# IQGAP1 – IQ motif containing GTPase activating protein 1, Chlorocebus sabaeus

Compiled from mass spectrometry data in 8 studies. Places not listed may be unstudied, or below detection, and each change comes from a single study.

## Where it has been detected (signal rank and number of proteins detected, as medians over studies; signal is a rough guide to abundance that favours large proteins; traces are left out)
• Vero E6 cells (Chlorocebus sabaeus with Severe acute respiratory syndrome coronavirus 2); rank 62 of 2900 (6 studies, 15 to 87)
• Vero E6 cells; rank 94 of 5100 (2 studies, 11 to 180)
• COS-7 cells; rank 250 of 7900 (1 study)

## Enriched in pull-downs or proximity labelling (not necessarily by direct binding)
• anti-GFP pull-downs from transfected COS7 cells; GFP-Rac1 Q61L pull-down vs GFP alone: 140-fold (n=3)
• anti-GFP pull-downs from transfected COS7 cells; GFP-Rac1 P29S/Q61L pull-down vs GFP alone: 180-fold (n=3)